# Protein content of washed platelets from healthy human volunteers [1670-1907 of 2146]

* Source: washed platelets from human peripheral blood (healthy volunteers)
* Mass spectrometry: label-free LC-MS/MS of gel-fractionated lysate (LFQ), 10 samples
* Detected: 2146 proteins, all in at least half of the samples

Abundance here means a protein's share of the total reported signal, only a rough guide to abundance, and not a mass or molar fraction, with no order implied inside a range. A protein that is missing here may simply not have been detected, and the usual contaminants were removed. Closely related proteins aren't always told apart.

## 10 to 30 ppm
* ACOT1 [Q86TX2]
* ADPGK [Q9BRR6]
* AP2A2 [O94973]
* ARL15 [Q9NXU5]
* ATG3 [Q9NT62]
* CYB5A [P00167]
* DNAJB1 [P25685]
* EMC2 [Q15006]
* FKBP5 [Q13451]
* GRIPAP1 [Q4V328]
* HTRA2 [O43464]
* IARS1 [P41252]
* IDH3B [O43837]
* IL6ST [P40189]
* IPO9 [Q96P70]
* KIAA1715 [F5H2Q7]
* NDUFB8 [O95169]
* PAFAH1B3 [Q15102]
* PGP [A6NDG6]
* PPME1 [Q9Y570]
* PPP6R1 [Q9UPN7]
* RELCH [Q9P260]
* RO60 [P10155]
* RTRAF [Q9Y224]
* SLC2A1 [P11166]
* TAB1 [Q15750]
* TP53I3 [Q53FA7]
* TRAPPC5 [Q8IUR0]
* TTC9C [Q8N5M4]
* XYLT2 [Q9H1B5]

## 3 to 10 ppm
* AAMDC [Q9H7C9]
* AASDHPPT [Q9NRN7]
* ABLIM3 [O94929]
* ABRAXAS2 [Q15018]
* ACAA2 [P42765]
* ACAD8 [Q9UKU7]
* ACAP2 [Q15057]
* ACP2 [P11117]
* ACSL3 [O95573]
* ACSS2 [E7EWU3]
* ACTR10 [Q9NZ32]
* ADISSP [Q9GZN8]
* ADSS2 [P30520]
* AFAP1 [Q8N556]
* AGO2 [Q9UKV8]
* ALDH18A1 [P54886]
* ANGPT1 [Q15389]
* ANKRD13A [Q8IZ07]
* ANO10 [Q9NW15]
* ANXA2 [P07355]
* AP1S1 [P61966]
* APLP2 [Q06481]
* ARFGEF2 [Q9Y6D5]
* ARHGAP4 [E7EQN5]
* ARHGEF1 [M0QZR4]
* ARL2 [P36404]
* ARMC8 [Q8IUR7]
* ARMT1 [Q9H993]
* ASMTL [O95671]
* ASPH [Q12797]
* ATP13A1 [Q9HD20]
* ATP6V0A2 [Q9Y487]
* ATXN10 [Q9UBB4]
* BABAM2 [Q9NXR7]
* BANK1 [Q8NDB2]
* BCAT2 [O15382]
* BCL2L13 [Q9BXK5]
* CAMK2D [Q13557]
* CDIPT [O14735]
* CDK5 [Q00535]
* CHP1 [Q99653]
* CHUK [O15111]
* CIAPIN1 [H3BV90]
* CIRBP [Q14011]
* CLEC2L [P0C7M8]
* CMTM6 [Q9NX76]
* CNOT1 [A5YKK6]
* COA3 [Q9Y2R0]
* COPG2 [Q9UBF2]
* CPPED1 [Q9BRF8]
* CST3 [P01034]
* CUL1 [Q13616]
* CXCL3 [P19876]
* DARS2 [Q6PI48]
* DBT [P11182]
* DCTN5 [Q9BTE1]
* DGKG [F5GX27]
* DIPK2A [Q8NDZ4]
* DMAC2L [Q99766]
* DNAJA1 [P31689]
* DOK1 [Q99704]
* DUT [P33316]
* ECI1 [P42126]
* EHHADH [Q08426]
* EIF4B [P23588]
* EIF4H [Q15056]
* EIF5 [P55010]
* EIF5B [O60841]
* EIPR1 [Q53HC9]
* ELAVL1 [Q15717]
* EML4 [Q9HC35]
* EXOC3L2 [Q2M3D2]
* EXOC7 [Q9UPT5]
* F2RL3 [Q96RI0]
* FAF2 [Q96CS3]
* FAM120A [Q9NZB2]
* FAM234A [Q9H0X4]
* FAM3C [Q92520]
* FAM91A1 [Q658Y4]
* FAM98A [Q8NCA5]
* FER [P16591]
* FGD3 [Q5JSP0]
* FKBP4 [Q02790]
* FNBP1L [Q5T0N5]
* GATD1 [Q8NB37]
* GBA2 [Q9HCG7]
* GBF1 [Q92538]
* GMFB [P60983]
* GMPS [P49915]
* GSTT2B [Q6ICJ4]
* GXYLT1 [Q4G148]
* HDAC6 [Q9UBN7]
* HEATR5B [Q9P2D3]
* HERC4 [Q5GLZ8]
* HM13 [Q8TCT9]
* HS1BP3 [F6TR53]
* HSDL1 [Q3SXM5]
* HYCC1 [Q9BYI3]
* IAH1 [Q2TAA2]
* IFI35 [P80217]
* IMPDH2 [P12268]
* INPPL1 [O15357]
* IQGAP1 [P46940]
* ITIH4 [Q14624]
* JAK3 [P52333]
* KIF13B [Q9NQT8]
* KNG1 [P01042]
* KPNA6 [F5H4G7]
* KSR1 [F5H0K8]
* LACTB [P83111]
* LAMB1 [P07942]
* LSM6 [P62312]
* LTF [E7ER44]
* MAP1A [P78559]
* MAP2K4 [P45985]
* MCCC2 [Q9HCC0]
* MESD [Q14696]
* MGST3 [O14880]
* MICU1 [Q9BPX6]
* MOB2 [Q70IA6]
* MTX2 [C9JNK6]
* MVD [P53602]
* NACA [F8VZJ2]
* NADSYN1 [Q6IA69]
* NAGA [P17050]
* NBAS [A2RRP1]
* NCLN [Q969V3]
* NCSTN [F6Y097]
* NDUFA11 [Q86Y39]
* NDUFB7 [P17568]
* NECAP2 [Q9NVZ3]
* NME3 [Q13232]
* NRAS [P01111]
* NUCB2 [E9PKG6]
* OCIAD1 [Q9NX40]
* OVCA2 [Q8WZ82]
* OXSR1 [O95747]
* P2RY12 [Q9H244]
* PCCB [E9PEC3]
* PDP1 [Q9P0J1]
* PFDN5 [Q99471]
* PHPT1 [Q9NRX4]
* PITRM1 [Q5JRX3]
* PMPCA [Q10713]
* PPID [Q08752]
* PPIL3 [Q9H2H8]
* PRKAR2A [P13861]
* PRMT1 [E9PKG1]
* PRMT5 [O14744]
* PRNP [P04156]
* PRPSAP1 [Q14558]
* PTGES2 [Q9H7Z7]
* PTRH2 [Q9Y3E5]
* RAB33A [Q14088]
* RABL6 [F2Z2T0]
* RER1 [O15258]
* RHOT2 [Q8IXI1]
* RIC8A [Q9NPQ8]
* RIN3 [Q8TB24]
* RRAGC [Q9HB90]
* SCAMP2 [O15127]
* SCPEP1 [Q9HB40]
* SCYL1 [Q96KG9]
* SEC24D [O94855]
* SEC61A1 [P61619]
* SHOC2 [Q9UQ13]
* SIRT2 [Q8IXJ6]
* SLC16A3 [O15427]
* SLC25A10 [B4DLN1]
* SLC25A12 [O75746]
* SLC25A13 [Q9UJS0]
* SMIM5 [Q71RC9]
* SNX3 [O60493]
* SPHK1 [Q9NYA1]
* STAM [Q92783]
* STAT6 [P42226]
* STK3 [Q13188]
* STX12 [Q86Y82]
* STXBP1 [P61764]
* TARDBP [Q13148]
* TBK1 [Q9UHD2]
* TFAM [Q00059]
* TFPI [P10646]
* TGOLN2 [O43493]
* THEM6 [Q8WUY1]
* TIMM50 [Q3ZCQ8]
* TMX4 [Q9H1E5]
* TOMM22 [Q9NS69]
* TOR1AIP2 [Q8NFQ8]
* TPST2 [O60704]
* TRAP1 [Q12931]
* TRAPPC11 [Q7Z392]
* TRAPPC4 [Q9Y296]
* TTC38 [Q5R3I4]
* TTC7B [Q86TV6]
* UACA [H0YNH8]
* UBE2F [Q969M7]
* UFL1 [O94874]
* USP4 [Q13107]
* VAMP5 [O95183]
* VBP1 [P61758]
* VEGFC [P49767]
* VPS16 [Q9H269]
* VPS33A [Q96AX1]
* VPS33B [Q9H267]
* WASHC4 [Q2M389]
* WDR11 [Q9BZH6]
* WDR26 [Q9H7D7]